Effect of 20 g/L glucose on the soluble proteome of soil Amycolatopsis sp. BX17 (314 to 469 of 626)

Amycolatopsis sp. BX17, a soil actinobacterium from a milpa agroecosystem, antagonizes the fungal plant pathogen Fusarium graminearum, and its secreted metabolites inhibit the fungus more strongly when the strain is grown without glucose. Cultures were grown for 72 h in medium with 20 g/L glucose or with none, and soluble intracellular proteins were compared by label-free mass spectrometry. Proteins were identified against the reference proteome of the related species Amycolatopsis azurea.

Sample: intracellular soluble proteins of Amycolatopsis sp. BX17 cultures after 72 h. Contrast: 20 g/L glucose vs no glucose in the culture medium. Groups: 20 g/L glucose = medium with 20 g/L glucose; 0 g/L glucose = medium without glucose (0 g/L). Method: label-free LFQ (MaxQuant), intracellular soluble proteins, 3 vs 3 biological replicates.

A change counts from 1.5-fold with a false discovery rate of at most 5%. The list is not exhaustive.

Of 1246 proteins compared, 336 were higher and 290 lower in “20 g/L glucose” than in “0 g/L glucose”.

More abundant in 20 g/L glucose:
C791_1740 (Membrane-associated zinc metalloprotease) [M2PTC0] — 2.5-fold, 3/3 agree
C791_5667 (Peroxidase) [M2QF33] — 2.5-fold, 3/3 agree
C791_1645 (Acetoacetyl-CoA reductase) [M2QU00] — 2.5-fold, 3/3 agree
C791_2143 (Adenylate cyclase) [M2Q6B0] — 2.5-fold, 3/3 agree
C791_6731 (Uncharacterized protein) [M2NNV9] — 2.5-fold, 3/3 agree
C791_0439 (GNAT family N-acetyltransferase) [M2Q5S4] — 2.5-fold, 3/3 agree
C791_2544 (ABC transporter, ATP-binding protein) [M2QMI7] — 2.4-fold, 3/3 agree
C791_2503 (ROK-family transcriptional regulator) [M2QJY2] — 2.4-fold, 2/2 agree
C791_2096 (Putative stomatin/prohibitin-family membrane protease) [M2PSB6] — 2.4-fold, 3/3 agree
C791_3643 (Potassium efflux system KefA protein) [M2Q293] — 2.4-fold, 2/2 agree
C791_2960 (Cupin) [M2PQF0] — 2.4-fold, 3/3 agree
C791_6955 (Allosteric affector of glucose-6-phosphate dehydrogenase) [M2QSH2] — 2.4-fold, 3/3 agree
C791_7289 (Aldo-keto reductase) [M2PUX0] — 2.4-fold, 3/3 agree
C791_0496 (Glycogen phosphorylase) [M2PR47] — 2.4-fold, 3/3 agree
C791_5621 (ATP-dependent helicase HrpA) [M2QCW5] — 2.4-fold, 3/3 agree
rsmH (Ribosomal RNA small subunit methyltransferase H) [M2QJT3] — 2.4-fold, 3/3 agree
C791_1487 (TNT domain-containing protein) [M2Q7T7] — 2.3-fold, 3/3 agree
C791_1767 (Antibiotic biosynthesis monooxygenase) [M2Q7C0] — 2.3-fold, 3/3 agree
C791_7649 (UPF0678 fatty acid-binding protein-like protein C791_7649) [M2QSA8] — 2.3-fold, 3/3 agree
C791_2423 (Putative cytochrome P450 hydroxylase) [M2QL56] — 2.3-fold, 3/3 agree
C791_2966 (Aminoglycoside phosphotransferase domain-containing protein) [M2NW50] — 2.3-fold, 2/2 agree
C791_5119 (Catechol 2,3-dioxygenase) [M2PZI9] — 2.3-fold, 3/3 agree
pheT (Phenylalanine--tRNA ligase beta subunit) [M2PXS2] — 2.3-fold, 3/3 agree
fgd (F420-dependent glucose-6-phosphate dehydrogenase) [M2QC19] — 2.3-fold, 3/3 agree
C791_3221 (Thymidylate kinase) [M2QTM9] — 2.3-fold, 3/3 agree
C791_2089 (Maltose/maltodextrin ABC transporter) [M2QLA0] — 2.3-fold, 3/3 agree
C791_0334 (Integral membrane protein) [M2Q636] — 2.3-fold, 3/3 agree
ku (Non-homologous end joining protein Ku) [M2QJC8] — 2.2-fold, 3/3 agree
C791_7316 (PA containing protein) [M2Q9N4] — 2.2-fold, 3/3 agree
murD (UDP-N-acetylmuramoylalanine--D-glutamate ligase) [M2QMA5] — 2.2-fold, 2/2 agree
asd (Aspartate-semialdehyde dehydrogenase) [M2Q9Y8] — 2.2-fold, 3/3 agree
C791_1794 (UPF0109 protein C791_1794) [M2QQ08] — 2.2-fold, 3/3 agree
C791_0024 (Cytochrome d ubiquinol oxidase subunit I) [M2P4A4] — 2.2-fold, 3/3 agree
C791_8325 (Putative ESX-1 secretion system component) [M2Q794] — 2.2-fold, 3/3 agree
C791_0167 (Putative oxidoreductase) [M2QW35] — 2.2-fold, 3/3 agree
C791_8392 (Uncharacterized protein) [M2PSQ2] — 2.2-fold, 3/3 agree
C791_6067 (Ccs1/ResB-related putative cytochrome C-type biogenesis protein) [M2P1U6] — 2.1-fold, 3/3 agree
C791_5465 (Acetolactate synthase) [M2PK84] — 2.1-fold, 3/3 agree
leuC (3-isopropylmalate dehydratase large subunit) [M2Q2W1] — 2.1-fold, 2/2 agree
C791_8537 (Modular polyketide synthase) [M2Q8B9] — 2.1-fold, 3/3 agree
C791_6072 (AsnC-family transcriptional regulator) [M2P1U9] — 2.1-fold, 2/2 agree
C791_2912 (Carnitine dehydratase) [M2Q424] — 2.1-fold, 3/3 agree
serC (Phosphoserine aminotransferase) [M2PR90] — 2.1-fold, 3/3 agree
C791_6953 (Glucose-6-phosphate isomerase) [M2QAG7] — 2.1-fold, 3/3 agree
C791_6589 (RNA polymerase sigma factor) [M2PWG1] — 2.1-fold, 3/3 agree
C791_1508 (Stage 0 sporulation protein J) [M2QN05] — 2.1-fold, 3/3 agree
dnaA (Chromosomal replication initiator protein DnaA) [M2NZF7] — 2.1-fold, 2/2 agree
C791_0110 (ESX secretion-associated protein EspG) [M2QDN4] — 2.1-fold, 2/2 agree
C791_7375 (Nicotinamidase) [M2PUN6] — 2-fold, 3/3 agree
carA (Carbamoyl-phosphate synthase small chain) [M2PWM2] — 2-fold, 3/3 agree
C791_6626 (Inositol-1-monophosphatase) [M2QD16] — 2-fold, 3/3 agree
C791_6523 (Transcriptional regulator, TetR family) [M2PWQ3] — 2-fold, 3/3 agree
C791_4407 (Dolichol-phosphate mannosyltransferase) [M2PY61] — 2-fold, 3/3 agree
dnaJ (Chaperone protein DnaJ) [M2QK57] — 2-fold, 3/3 agree
C791_5466 (Acetolactate synthase small subunit) [M2NRE5] — 2-fold, 3/3 agree
C791_2147 (Ferredoxin) [M2NXZ7] — 2-fold, 3/3 agree
C791_2158 (Glycerol-3-phosphate cytidylyltransferase) [M2Q6C4] — 2-fold, 3/3 agree
C791_0706 (Transcription accessory protein) [M2NIG9] — 2-fold, 3/3 agree
C791_2086 (Glycerol-3-phosphate ABC transporter, ATP-binding protein UgpC) [M2PSA8] — 2-fold, 3/3 agree
C791_5120 (5-carboxymethyl-2-hydroxymuconate semialdehyde dehydrogenase) [M2QED3] — 2-fold, 3/3 agree
ilvC (Ketol-acid reductoisomerase (NADP(+))) [M2PYX8] — 2-fold, 3/3 agree
C791_7014 (Aminopeptidase YpdF) [M2QQU4] — 2-fold, 3/3 agree
C791_4858 (Pantothenate kinase) [M2PLF8] — 2-fold, 3/3 agree
C791_5557 (Putative oxidoreductase) [M2QES7] — 2-fold, 3/3 agree
C791_6185 (UPF0336 protein C791_6185) [M2QR96] — 2-fold, 3/3 agree
C791_5383 (FHA domain-containing protein) [M2NRT4] — 2-fold, 3/3 agree
C791_3314 (Response regulator) [M2Q3F4] — 1.9-fold, 3/3 agree
aroA (3-phosphoshikimate 1-carboxyvinyltransferase) [M2PYE2] — 1.9-fold, 3/3 agree
C791_8455 (L,D-transpeptidase) [M2NJZ8] — 1.9-fold, 3/3 agree
C791_3143 (3-ketoacyl-CoA thiolase) [M2PYS1] — 1.9-fold, 3/3 agree
C791_6986 (Riboflavin synthase) [M2PWK3] — 1.9-fold, 3/3 agree
C791_0384 (Transcriptional regulator, TetR family) [M2Q5X2] — 1.9-fold, 3/3 agree
C791_4086 (Branched-chain amino acid transport ATP-binding protein LivF) [M2PMU9] — 1.9-fold, 3/3 agree
trpA (Tryptophan synthase alpha chain) [M2PSZ9] — 1.9-fold, 3/3 agree
pheS (Phenylalanine--tRNA ligase alpha subunit) [M2QCJ3] — 1.9-fold, 3/3 agree
C791_1690 (FAD-dependent NAD(P)-disulfide oxidoreductase) [M2NYR8] — 1.9-fold, 3/3 agree
era (GTPase Era) [M2NUT7] — 1.9-fold, 3/3 agree
C791_7093 (Diaminobutyrate--2-oxoglutarate transaminase) [M2PGH1] — 1.9-fold, 3/3 agree
C791_5507 (Riboflavin kinase) [M2PYQ8] — 1.9-fold, 3/3 agree

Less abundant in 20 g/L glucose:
C791_0687 (MoaF protein) [M2PQZ1] — 2.6-fold, 3/3 agree
C791_3963 (Probable transcriptional regulatory protein C791_3963) [M2QH35] — 2.5-fold, 3/3 agree
C791_6464 (DNA topoisomerase (ATP-hydrolyzing)) [M2PI65] — 2.5-fold, 3/3 agree
C791_2495 (Nitroreductase family deazaflavin-dependent oxidoreductase) [M2PR10] — 2.5-fold, 3/3 agree
C791_0719 (Phenylacetate-CoA oxygenase, PaaI subunit) [M2Q756] — 2.5-fold, 3/3 agree
C791_2768 (Putative regulatory protein) [M2PQY2] — 2.5-fold, 3/3 agree
C791_6491 (Cytochrome c oxidase polypeptide II) [M2PHY9] — 2.4-fold, 3/3 agree
C791_5922 (D-serine deaminase) [M2NQC3] — 2.4-fold, 2/2 agree
C791_2534 (Formaldehyde dehydrogenase MscR) [M2QMH8] — 2.4-fold, 3/3 agree
C791_6492 (Asparagine synthetase) [M2NP88] — 2.4-fold, 3/3 agree
C791_2954 (Methylenetetrahydromethanopterin reductase) [M2QLP0] — 2.4-fold, 3/3 agree
C791_2567 (Urea carboxylase-related ABC transporter) [M2NWU8] — 2.4-fold, 3/3 agree
C791_0792 (Putative hydrolase) [M2PQP5] — 2.4-fold, 3/3 agree
C791_3174 (Dihydrolipoamide succinyltransferase) [M2P3Q6] — 2.4-fold, 3/3 agree
C791_6480 (Ubiquinol-cytochrome C reductase iron-sulfur subunit) [M2QD36] — 2.3-fold, 3/3 agree
hppA (K(+)-insensitive pyrophosphate-energized proton pump) [M2QFS2] — 2.3-fold, 3/3 agree
C791_6553 (Galactoside O-acetyltransferase) [M2NNX8] — 2.3-fold, 3/3 agree
C791_8458 (Threonine dehydratase) [M2Q8G0] — 2.3-fold, 2/2 agree
C791_4214 (GNAT family N-acetyltransferase) [M2QBE9] — 2.3-fold, 3/3 agree
rbpA (RNA polymerase-binding protein RbpA) [M2PY56] — 2.3-fold, 3/3 agree
thiE (Thiamine-phosphate synthase) [M2QHM8] — 2.3-fold, 3/3 agree
C791_4216 (DNA polymerase I) [M2QTN0] — 2.3-fold, 3/3 agree
C791_4851 (Transcriptional regulator, TetR family) [M2QF17] — 2.3-fold, 2/2 agree
C791_6481 (Cytochrome bc1 complex cytochrome c subunit) [M2PHY1] — 2.3-fold, 3/3 agree
C791_6934 (Cysteine desulfurase) [M2QQN0] — 2.3-fold, 3/3 agree
C791_3537 (Malonyl CoA-acyl carrier protein transacylase) [M2PPE2] — 2.3-fold, 2/2 agree
C791_5966 (ESX secretion-associated protein EspG) [M2PXJ2] — 2.2-fold, 3/3 agree
C791_4723 (Fis family transcriptional regulator) [M2QFH6] — 2.2-fold, 3/3 agree
C791_5298 (Alginate biosynthesis regulatory protein AlgR (LytT)) [M2NRL5] — 2.2-fold, 3/3 agree
rbfA (Ribosome-binding factor A) [M2NHK6] — 2.2-fold, 3/3 agree
C791_1500 (Thioredoxin reductase) [M2PTY6] — 2.2-fold, 3/3 agree
C791_0365 (YdbS-like PH domain-containing protein) [M2Q7Q5] — 2.2-fold, 3/3 agree
C791_2732 (Putative acetyltransferase) [M2QM75] — 2.1-fold, 3/3 agree
C791_0018 (Homogentisate 1,2-dioxygenase) [M2PZG4] — 2.1-fold, 3/3 agree
C791_1581 (Enoyl-CoA hydratase) [M2PZ64] — 2.1-fold, 3/3 agree
trmD (tRNA (guanine-N(1)-)-methyltransferase) [M2Q7E7] — 2.1-fold, 3/3 agree
C791_7852 (Glycosyl transferase) [M2Q9V0] — 2.1-fold, 3/3 agree
nuoH (NADH-quinone oxidoreductase subunit H) [M2PWU1] — 2.1-fold, 3/3 agree
C791_2442 (3-ketoacyl-CoA thiolase) [M2Q648] — 2.1-fold, 3/3 agree
C791_8484 (Limonene-1,2-epoxide hydrolase domain-containing protein) [M2PDJ9] — 2.1-fold, 3/3 agree
C791_1950 (MoxR-like ATPase) [M2NYB7] — 2.1-fold, 3/3 agree
grpE (Protein GrpE) [M2PLI8] — 2.1-fold, 3/3 agree
rplK (50S ribosomal protein L11) [M2P244] — 2.1-fold, 3/3 agree
C791_3648 (Disulfide bond formation protein DsbA) [M2Q297] — 2.1-fold, 3/3 agree
C791_6753 (Dipeptidyl carboxypeptidase Dcp) [M2QAJ0] — 2-fold, 3/3 agree
tdh (L-threonine 3-dehydrogenase) [M2QP65] — 2-fold, 3/3 agree
C791_7947 (Organic hydroperoxide resistance protein) [M2QA77] — 2-fold, 3/3 agree
C791_2647 (Acetoacetyl-CoA synthetase) [M2NX19] — 2-fold, 3/3 agree
C791_6916 (Deoxyguanosinetriphosphate triphosphohydrolase) [M2PWE1] — 2-fold, 3/3 agree
C791_0606 (ATP-dependent RNA helicase) [M2QPC2] — 2-fold, 3/3 agree
C791_1630 (Aconitate hydratase) [M2QTY5] — 2-fold, 3/3 agree
rplQ (50S ribosomal protein L17) [M2Q783] — 2-fold, 3/3 agree
katG (Catalase-peroxidase) [M2NS05] — 2-fold, 3/3 agree
C791_2328 (Quinone oxidoreductase) [M2QKT5] — 2-fold, 3/3 agree
C791_8218 (Putative myosin) [M2PE56] — 1.9-fold, 3/3 agree
C791_5831 (Methylisocitrate lyase) [M2QDI7] — 1.9-fold, 3/3 agree
C791_0770 (Isoprenyl transferase) [M2Q6Z5] — 1.9-fold, 3/3 agree
atpA (ATP synthase subunit alpha) [M2PYE6] — 1.9-fold, 3/3 agree
C791_3803 (Beta-lactamase class C protein) [M2Q2R1] — 1.9-fold, 3/3 agree
C791_1790 (Signal peptidase I) [M2PTI3] — 1.9-fold, 3/3 agree
C791_2535 (Gamma-glutamylcyclotransferase AIG2-like domain-containing protein) [M2PR41] — 1.9-fold, 2/2 agree
C791_8006 (Uncharacterized protein) [M2Q9N0] — 1.9-fold, 3/3 agree
C791_1405 (Poly(Glycerol-phosphate) alpha-glucosyltransferase) [M2Q7Y7] — 1.9-fold, 3/3 agree
C791_0318 (UPF0182 protein C791_0318) [M2PRN9] — 1.9-fold, 3/3 agree
C791_5315 (Putative glycosyltransferase protein) [M2QE08] — 1.9-fold, 3/3 agree
C791_4641 (Hypoxanthine phosphoribosyltransferase) [M2QFP2] — 1.9-fold, 3/3 agree
C791_7155 (CarD-like transcriptional regulator) [M2PVB9] — 1.9-fold, 3/3 agree
C791_6885 (Methylcrotonyl-CoA carboxylase biotin-containing subunit) [M2QSB3] — 1.9-fold, 3/3 agree
adk (Adenylate kinase) [M2Q922] — 1.9-fold, 3/3 agree
mshD (Mycothiol acetyltransferase) [M2QAA6] — 1.9-fold, 3/3 agree
atpB (ATP synthase subunit a) [M2QUJ8] — 1.9-fold, 3/3 agree
C791_6845 (DUF3052 domain-containing protein) [M2PVP2] — 1.9-fold, 3/3 agree
C791_7313 (Primosomal protein) [M2PGA1] — 1.9-fold, 3/3 agree
mutM (Formamidopyrimidine-DNA glycosylase) [M2PLY0] — 1.9-fold, 3/3 agree
secD (Protein translocase subunit SecD) [M2NU51] — 1.8-fold, 3/3 agree
C791_3647 (Membrane alanine aminopeptidase N) [M2NUD5] — 1.8-fold, 3/3 agree
C791_3122 (4-aminobutyrate transaminase) [M2QUU8] — 1.8-fold, 3/3 agree